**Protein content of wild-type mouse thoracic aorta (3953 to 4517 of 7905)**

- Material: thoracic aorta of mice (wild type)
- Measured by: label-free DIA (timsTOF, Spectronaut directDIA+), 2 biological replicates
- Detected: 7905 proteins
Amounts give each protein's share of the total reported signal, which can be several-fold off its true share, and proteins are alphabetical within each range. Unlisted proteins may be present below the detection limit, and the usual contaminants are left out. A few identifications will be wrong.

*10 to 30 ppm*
- Abca5 [Q8K448]
- Abca8a [Q8K442]
- Abcc4 [E9Q236]
- Abcf3 [Q8K268]
- Acad11 [Q80XL6]
- Acot8 [P58137]
- Acsf3 [Q3URE1]
- Acsl4 [Q9QUJ7]
- Acss3 [Q14DH7]
- Actg2 [P63268]
- Adam15 [O88839]
- Adam9 [Q61072]
- Adamtsl2 [Q7TSK7]
- Adamtsl3 [G3UXC7]
- Adcy7 [P51829]
- Add2 [Q9QYB8]
- Adhfe1 [Q8R0N6]
- Agps [Q8C0I1]
- Aig1 [Q9D8B1]
- Akap8 [Q9DBR0]
- Alox12 [P39655]
- Amdhd2 [Q8JZV7]
- Anapc7 [Q9WVM3]
- Apob [E9Q414]
- Arfip1 [G5E8V9]
- Arhgap10 [Q6Y5D8]
- Arhgap44 [Q5SSM3]
- Arhgef11 [E9Q0A3]
- Arid1a [A2BH40]
- Arih2 [Q9Z1K6]
- Arl2 [Q9D0J4]
- Arsb [P50429]
- Asf1a [Q9CQE6]
- Ash2l [Q91X20]
- Atf1 [P81269]
- Atp11a [P98197]
- Atp8a1 [P70704]
- Atp9a [O70228]
- Atp9b [A0A286YCV0]
- Bag1 [Q60739]
- Bcar1 [Q61140]
- Bcas3 [Q8CCN5]
- Bccip [Q9CWI3]
- Bcl2l1 [Q64373]
- Bcr [Q6PAJ1]
- Bdh2 [Q8JZV9]
- Bmpr1a [P36895]
- Bok [O35425]
- Bop1 [P97452]
- Brix1 [Q9DCA5]
- C1qtnf12 [Q8R2Z0]
- C1qtnf3 [Q9ES30]
- C1qtnf7 [Q8BVD7]
- C1ra [Q8CG16]
- Cacfd1 [Q8BG21]
- Cbl [P22682]
- Ccdc25 [Q78PG9]
- Ccdc9 [Q8VC31]
- Ccpg1 [Q640L3]
- Ccz1 [Q8C1Y8]
- Cd2ap [Q9JLQ0]
- Cd74 [P04441]
- Cdh11 [P55288]
- Cdk6 [Q64261]
- Cdkn2aip [Q8BI72]
- Cenpa [O35216]
- Cert1 [Q9EQG9]
- Cfap20 [Q8BTU1]
- Cfap418 [Q3UJP5]
- Cfhr1 [Q61406]
- Chd3 [B1AR17]
- Chm [Q9QXG2]
- Clip2 [Q9Z0H8]
- Cln8 [Q9QUK3]
- Clpb [Q60649]
- Cnot2 [Q8C5L3]
- Cog1 [Q9Z160]
- Cog4 [Q8R1U1]
- Cog8 [Q9JJA2]
- Copz2 [Q9JHH9]
- Coro6 [Q920M5]
- Cped1 [B2RX70]
- Cpsf1 [Q9EPU4]
- Cpsf4 [B2LVG5]
- Cpxm1 [Q9Z100]
- Creb1 [A0A087WRI6]
- Crocc [Q8CJ40]
- Csnk1d [Q9DC28]
- Cstf2 [Q8BIQ5]
- Ctif [E9Q1U6]
- Ctr9 [Q62018]
- Ctsc [P97821]
- Ctsf [Q9R013]
- Cul7 [Q8VE73]
- Cxcl13 [O55038]
- Dap3 [Q9ER88]
- Dapk2 [Q8VDF3]
- Dbr1 [Q923B1]
- Decr2 [Q9WV68]
- Dennd1a [Q8K382]
- Dgkz [A2AHK0]
- Dhcr7 [O88455]
- Dhodh [O35435]
- Dhx30 [Q99PU8]
- Dhx36 [Q8VHK9]
- Dlc1 [E9PXD2]
- Dlg2 [Q91XM9]
- Dmtn [Q9WV69]
- Dnajc1 [Q61712]
- Dnajc9 [Q91WN1]
- Dock11 [A2AF47]
- Dock8 [Q8C147]
- Dpf2 [Q61103]
- Dpy19l1 [A6X919]
- Dpysl4 [O35098]
- Dstyk [Q6XUX1]
- Dtnb [O70585]
- Dync2h1 [Q45VK7]
- Ear2 [P97425]
- Eif2b2 [Q99LD9]
- Eif2b3 [B1AUN2]
- Enoph1 [Q8BGB7]
- Entpd5 [Q9WUZ9]
- Ephb2 [P54763]
- Eri3 [Q8C460]
- Erlec1 [Q8VEH8]
- Erlin1 [Q91X78]
- Evc2 [Q8K1G2]
- Exosc5 [Q9CRA8]
- Exosc6 [Q8BTW3]
- Fadd [Q61160]
- Fbln7 [Q501P1]
- Fcgr2 [P08101]
- Fchsd2 [Q3USJ8]
- Fig4 [Q91WF7]
- Folh1 [O35409]
- Frg1 [P97376]
- Fst [P47931]
- Gab1 [Q9QYY0]
- Gbp7 [Q91Z40]
- Gfm2 [Q8R2Q4]
- Gga1 [Q8R0H9]
- Ggt5 [Q9Z2A9]
- Ghdc [Q99J23]
- Gnat1 [P20612]
- Gnb5 [P62881]
- Gnpnat1 [A0A2I3BQY4]
- Gorasp1 [Q91X51]
- Gp1ba [O35930]
- Grb14 [Q9JLM9]
- Gripap1 [Q8VD04]
- Grn [P28798]
- Gtf3c4 [Q8BMQ2]
- Hacd2 [Q9D3B1]
- Hbb-bh1 [P04444]
- Hdac3 [O88895]
- Hdac6 [Q9Z2V5]
- Hdgfl2 [Q3UMU9]
- Herc4 [Q6PAV2]
- Hgsnat [Q3UDW8]
- Hmbs [P22907]
- Hspa13 [Q8BM72]
- Hspa1l [P16627]
- Htatip2 [Q9Z2G9]
- Ighv1-64 [A0A075B5X3]
- Ighv1-76 [A0A0B4J1N0]
- Ighv14-2 [A0A075B5R7]
- Ighv4-1 [A0A075B5R5]
- Ighv9-3 [A0A0B4J1J5]
- Igkv13-84 [A0A140T8N3]
- Igkv6-23 [A0A140T8N5]
- Iigp1 [Q9QZ85]
- Il16 [O54824]
- Inf2 [Q0GNC1]
- Ints3 [Q7TPD0]
- Isca1 [Q9D924]
- Iscu [Q9D7P6]
- Itm2c [Q91VK4]
- Ivns1abp [Q920Q8]
- Iws1 [Q8C1D8]
- Kcnab2 [P62482]
- Kiaa2013 [Q91X21]
- Kif1a [A0A087WQE8]
- Klc4 [Q9DBS5]
- Lactb [Q9EP89]
- Lamtor2 [Q9JHS3]
- Ldlr [P35951]
- Lmf1 [Q3U3R4]
- Lmod2 [Q3UHZ5]
- Lrch1 [P62046]
- Lrrc40 [Q9CRC8]
- Lrrc58 [Q3UGP9]
- Lrrn4cl [Q3TYX2]
- Lsamp [Q8BLK3]
- Ly6c1 [P0CW02]
- Ly75 [Q60767]
- Lyn [P25911]
- Lztfl1 [Q9JHQ5]
- Mad1l1 [Q9WTX8]
- Maip1 [Q8BHE8]
- Man1a2 [P39098]
- Man2b2 [O54782]
- Manba [A0A0R4J092]
- Map1lc3a [Q91VR7]
- Map2k7 [Q8CE90]
- Map4k4 [A0A0A6YWM8]
- Masp1 [P98064]
- Mbd2 [Q9Z2E1]
- Mbl2 [P41317]
- Mblac2 [Q8BL86]
- Mbp [P04370]
- Mcmbp [Q8R3C0]
- Mcpt3 [P21843]
- Mdk [P12025]
- Mertk [Q60805]
- Mettl26 [Q9DCS2]
- Mfap1a/Mfap1b [C0HKD8]
- Mgat2 [Q921V5]
- Mlf2 [Q99KX1]
- Mlst8 [Q9DCJ1]
- Mmp3 [P28862]
- Mrpl15 [Q9CPR5]
- Mrpl24 [Q9CQ06]
- Mrpl3 [Q99N95]
- Mrpl45 [Q9D0Q7]
- Mrps31 [Q61733]
- Mrps5 [Q99N87]
- Msh2 [P43247]
- Mtatp6 [P00848]
- Mtif2 [Q91YJ5]
- Mto1 [Q923Z3]
- Mtus2 [Q3UHD3]
- Myd88 [P22366]
- Myo9a [Q8C170]
- Myo9b [A0A8V5KX73]
- Nasp [Q99MD9]
- Nat14 [Q8BVG8]
- Nbeal1 [E9PYP2]
- Ncbp3 [Q8BZR9]
- Ncdn [Q9Z0E0]
- Ndrg3 [Q9QYF9]
- Ndufs6 [P52503]
- Nectin2 [P32507]
- Nfkb2 [Q9WTK5]
- Nln [Q91YP2]
- Nop16 [Q9CPT5]
- Nsun2 [Q1HFZ0]
- Nt5dc3 [Q3UHB1]
- Ntan1 [Q64311]
- Ntmt1 [Q8R2U4]
- Nudcd2 [Q9CQ48]
- Nudt14 [Q9D142]
- Nudt16l1 [Q8VHN8]
- Nudt21 [Q9CQF3]
- Nup43 [P59235]
- Nxf1 [Q99JX7]
- Oard1 [Q8R5F3]
- Olfml2b [Q3V1G4]
- Olfml3 [Q8BK62]
- Osbpl2 [Q8BX94]
- Oxa1l [Q8BGA9]
- P10404 – MLV-related proviral Env polyprotein
- P3h4 [Q8K2B0]
- Pafah1b2 [Q61206]
- Palmd [Q9JHU2]
- Paqr4 [Q9JJE4]
- Pbrm1 [D3Z1N4]
- Pcif1 [P59114]
- Pcnt [P48725]
- Pdcd4 [Q61823]
- Pdgfa [P20033]
- Pdk4 [O70571]
- Pdp2 [Q504M2]
- Pdpk1 [Q9Z2A0]
- Pecr [Q99MZ7]
- Pex14 [Q9R0A0]
- Phkg1 [P07934]
- Pigb [Q9JJQ0]
- Pigk [Q9CXY9]
- Pik3cb [Q8BTI9]
- Pitpnm2 [Q6ZPQ6]
- Pkd2 [O35245]
- Plat [P11214]
- Plekhf1 [Q3TB82]
- Plekhf2 [Q91WB4]
- Plekhg5 [A0A5F8MPI8]
- Plscr4 [P58196]
- Plxna1 [P70206]
- Plxnb1 [Q8CJH3]
- Polr2g [P62488]
- Popdc1 [Q9ES83]
- Ppcs [Q8VDG5]
- Ppp1r2 [Q9DCL8]
- Ppp1r9b [Q6R891]
- Ppp3cb [G3X8U7]
- Prepl [Q8C167]
- Prodh [Q9WU79]
- Prph [G5E846]
- Prph2 [P15499]
- Prune1 [Q8BIW1]
- Psat1 [Q99K85]
- Psmb10 [O35955]
- Pten [O08586]
- Ptp4a1 [Q63739]
- Ptpmt1 [Q66GT5]
- Ptprm [P28828]
- Ptprs [B0V2N1]
- Qsox2 [Q3TMX7]
- Rab28 [Q99KL7]
- Rabgef1 [Q9JM13]
- Rac2 [Q05144]
- Ralgapa1 [A0A2I3BRX9]
- Rbbp5 [Q8BX09]
- Rbm15 [Q0VBL3]
- Rbms2 [Q8VC70]
- Rchy1 [Q9CR50]
- Rdh12 [Q8BYK4]
- Rdh13 [Q8CEE7]
- Rftn1 [Q6A0D4]
- Rfx1 [P48377]
- Rin2 [Q9D684]
- Rint1 [Q8BZ36]
- Rmc1 [Q8VC42]
- Rmnd5a [Q80YQ8]
- Rnd3 [P61588]
- Rnf14 [Q9JI90]
- Rpa1 [Q8VEE4]
- Rptor [A0A991EQV1]
- Rrm1 [P07742]
- Rrm2b [Q6PEE3]
- Rrp9 [Q91WM3]
- Rufy3 [Q9D394]
- Sat2 [Q6P8J2]
- Scarf2 [P59222]
- Sdf2l1 [Q9ESP1]
- Sdhd [Q9CXV1]
- Selenof [Q9ERR7]
- Selenon [D3Z2R5]
- Selp [Q01102]
- Sephs1 [Q8BH69]
- Sephs2 [P97364]
- Sgpp1 [Q9JI99]
- Sgta [Q8BJU0]
- Sh3bp4 [Q921I6]
- Sh3d19 [Q91X43]
- Sil1 [Q9EPK6]
- Skp1 [Q9WTX5]
- Slc25a42 [Q8R0Y8]
- Slc2a3 [P32037]
- Slc30a1 [Q60738]
- Slc43a3 [A2AVZ9]
- Slc7a6 [Q8BGK6]
- Slc9a6 [A1L3P4]
- Slco2a1 [Q9EPT5]
- Smad3 [Q8BUN5]
- Smap [Q9R0P4]
- Smarcd2 [Q99JR8]
- Smpdl3a [P70158]
- Snap23 [O09044]
- Snf8 [Q9CZ28]
- Sos2 [Q02384]
- Sp1 [O89090]
- Spats2l [E9PVQ3]
- Spg7 [Q3ULF4]
- Sppl2a [Q9JJF9]
- Sqstm1 [Q64337]
- Srp19 [Q9D104]
- Srp9 [P49962]
- Srpk2 [O54781]
- Srsf9 [Q9D0B0]
- Stag1 [Q9D3E6]
- Stat5b [P42232]
- Stx8 [O88983]
- Sult1a1 [E9QNL5]
- Sympk [Q80X82]
- Syn2 [Q64332]
- Syvn1 [Q9DBY1]
- Tango2 [P54797]
- Tap1 [P21958]
- Tbc1d10b [Q8BHL3]
- Tbc1d9 [Q3UYK3]
- Tbc1d9b [Q5SVR0]
- Tbrg4 [Q91YM4]
- Tcaf2 [Q921K8]
- Tex261 [Q62302]
- Thoc1 [Q8R3N6]
- Thoc5 [A0A0R4J0J6]
- Thoc6 [Q5U4D9]
- Tigar [Q8BZA9]
- Timm17b [Q9Z0V7]
- Tma7 [Q8K003]
- Tmbim6 [Q9D2C7]
- Tmem115 [Q9WUH1]
- Tmem143 [Q8VD26]
- Tmem177 [Q8BPE4]
- Tmem87b [Q8BKU8]
- Tmem9b [Q9JJR8]
- Tmlhe [Q91ZE0]
- Tnip2 [Q99JG7]
- Trabd [Q99JY4]
- Tram1 [Q91V04]
- Trappc10 [Q3TLI0]
- Trappc3 [O55013]
- Trim12c [D3Z3L3]
- Trim32 [Q8CH72]
- Trim56 [A0A0R4J0Q6]
- Triqk [B2B9E1]
- Twsg1 [Q9EP52]
- Txndc9 [Q9CQ79]
- Ube3c [Q80U95]
- Ube4b [Q9ES00]
- Ubfd1 [Q78JW9]
- Ubl5 [E0CYW1]
- Ubqln2 [Q9QZM0]
- Ubr3 [Q5U430]
- Uggt2 [E9Q4X2]
- Upf2 [A2AT37]
- Uprt [B1AVZ0]
- Use1 [Q9CQ56]
- Usp39 [Q3TIX9]
- Vars2 [Q3U2A8]
- Virma [A2AIV2]
- Vps13a [Q5H8C4]
- Washc3 [Q9CR27]
- Wbp11 [Q923D5]
- Wdfy3 [Q6VNB8]
- Wdr12 [Q9JJA4]
- Wdr33 [Q8K4P0]
- Wdr35 [Q8BND3]
- Wdr45b [Q9CR39]
- Wdsub1 [Q9D0I6]
- Wipi1 [Q8R3E3]
- Wrnip1 [Q91XU0]
- Xpo5 [Q924C1]
- Zbtb8os [Q505B7]
- Zcchc24 [B2RVL6]
- Zhx2 [Q8C0C0]
- Znfx1 [Q8R151]
- Zpr1 [Q62384]
- Zzef1 [Q5SSH7]

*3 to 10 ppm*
- Abca6 [Q8K441]
- Abl1 [P00520]
- Abracl [Q4KML4]
- Acbd6 [Q9D061]
- Agfg2 [Q80WC7]
- Akt1s1 [Q9D1F4]
- Alkbh3 [Q8K1E6]
- Anapc5 [Q8BTZ4]
- Arhgap35 [Q91YM2]
- Arhgef40 [Q3UPH7]
- Arhgef5 [E9Q7D5]
- Armc6 [Q8BNU0]
- Arrb2 [Q91YI4]
- Asns [Q61024]
- Birc6 [O88738]
- C1qtnf2 [Q9D8U4]
- Ccnyl1 [D3YUJ3]
- Cd14 [P10810]
- Cetn3 [O35648]
- Chp1 [P61022]
- Coa7 [Q921H9]
- Cog2 [Q921L5]
- Cog6 [A0A0R4J0L5]
- Commd5 [Q8R395]
- Ctc1 [Q5SUQ9]
- Cwc22 [Q8C5N3]
- Cyp27a1 [Q9DBG1]
- Ddhd2 [Q80Y98]
- Dlg3 [P70175]
- Dnajb14 [Q149L6]
- Dnajc5 [P60904]
- Dock5 [B2RY04]
- Dpagt1 [P42867]
- Dvl3 [Q61062]
- Egflam [Q4VBE4]
- Ehhadh [Q9DBM2]
- Engase [Q8BX80]
- Epn1 [Q80VP1]
- Evc [P57680]
- Exosc1 [Q9DAA6]
- Gabpa [Q00422]
- Gbp9 [Q8BTS3]
- Gm2a [Q60648]
- Gsdmd [Q9D8T2]
- Gstm4 [Q8R5I6]
- Hars2 [Q99KK9]
- Hfe [P70387]
- Hmgcs1 [Q8JZK9]
- Hmox2 [O70252]
- Hpcal1 [P62748]
- Ighv1-26 [A0A075B5V0]
- Ighv1-5 [A0A075B5T5]
- Ighv5-9-1 [A0A0A6YVS4]
- Ikbkb [A0A0R4J0T4]
- Il1rap [Q61730]
- Iqgap2 [Q3UQ44]
- Itch [Q8C863]
- Kif3a [P28741]
- Klhl22 [Q99JN2]
- Lgr6 [Q3UVD5]
- Lifr [P42703]
- Lipt2 [Q9D009]
- Maea [Q4VC33]
- Man2a2 [Q8BRK9]
- Mavs [Q8VCF0]
- Mkrn2 [Q9ERV1]
- Mllt1 [Q9ERL0]
- Mmrn1 [B2RPV6]
- Mrpl14 [Q9D1I6]
- Mtm1 [Q9Z2C5]
- Mtmr1 [Q9Z2C4]
- Mylk3 [Q3UIZ8]
- Nabp2 [Q8R2Y9]
- Nt5dc1 [Q8C5P5]
- Nudt12 [Q9DCN1]
- Osbpl5 [G5E833]
- Parl [Q5XJY4]
- Parn [Q8VDG3]
- Pdcl [Q9DBX2]
- Pes1 [Q9EQ61]
- Phlda3 [Q9WV95]
- Phospho1 [Q8R2H9]
- Pld1 [D6RH77]
- Plekha1 [Q8BUL6]
- Plekhg3 [Q4VAC9]
- Polr3a [B2RXC6]
- Ppat [Q8CIH9]
- Ppwd1 [Q8CEC6]
- Proc [P33587]
- Prpf38a [Q4FK66]
- Prrc2a [Q7TSC1]
- Ptdss1 [Q99LH2]
- Pum2 [Q80U58]
- Rab32 [Q9CZE3]
- Rasip1 [Q3U0S6]
- Rfc2 [Q9WUK4]
- Rmdn2 [Q8BSE0]
- Rnf31 [Q924T7]
- Romo1 [P60603]
- Rpa2 [Q62193]
- Rpia [P47968]
- Samd9l [E9PX59]
- Siglec1 [Q62230]
- Smap2 [Q7TN29]
- Smyd5 [Q3TYX3]
- Sumf2 [Q8BPG6]
- Tango6 [Q8C3S2]
- Tax1bp1 [Q3UKC1]
- Tcn2 [O88968]
- Tgfbr2 [Q62312]
- Tha1 [Q6XPS7]
- Tmem231 [Q3U284]
- Tmem70 [Q921N7]
- Tmem87a [Q8BXN9]
- Ubac2 [Q8R1K1]
- Ube2i [P63280]
- Unc119 [Q9Z2R6]
- Unc119b [Q8C4B4]
- Unc45b [Q8CGY6]
- Vezf1 [Q5SXC4]
- Vps28 [Q9D1C8]
- Xab2 [Q9DCD2]
- Yap1 [P46938]
- Zcchc8 [Q9CYA6]
- Zw10 [O54692]